# Carbonic anhydrase (CA2) in Felis catus

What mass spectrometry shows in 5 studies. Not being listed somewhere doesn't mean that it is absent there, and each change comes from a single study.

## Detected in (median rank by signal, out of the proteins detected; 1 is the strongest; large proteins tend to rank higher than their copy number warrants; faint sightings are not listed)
* blood — no. 9 of 55 (1 study)
* renal medulla — no. 160 of 2400 (1 study)
* renal cortex — no. 160 of 2600 (1 study)
* connective tissue — no. 140 of 1800 (1 study)
* brain — no. 250 of 1300 (1 study)
* adipose tissue — no. 190 of 350 (1 study)
* skeletal muscle — no. 490 of 2100 (1 study)
* oocytes — no. 1800 of 3200 (1 study)